## AUH (AU RNA binding methylglutaconyl-CoA hydratase) in Canis lupus [A0A5F4DFX6]

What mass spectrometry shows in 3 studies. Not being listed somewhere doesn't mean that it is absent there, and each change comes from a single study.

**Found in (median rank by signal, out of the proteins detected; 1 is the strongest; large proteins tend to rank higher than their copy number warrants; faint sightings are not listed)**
mammary tumor [no. 730 of 2000 (1 study)]
endothelial colony-forming cells [no. 2000 of 7200 (1 study)]

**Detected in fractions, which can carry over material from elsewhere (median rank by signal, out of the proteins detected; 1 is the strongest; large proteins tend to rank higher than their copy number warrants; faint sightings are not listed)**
duodenum, mucus [no. 960 of 3300 (1 study)]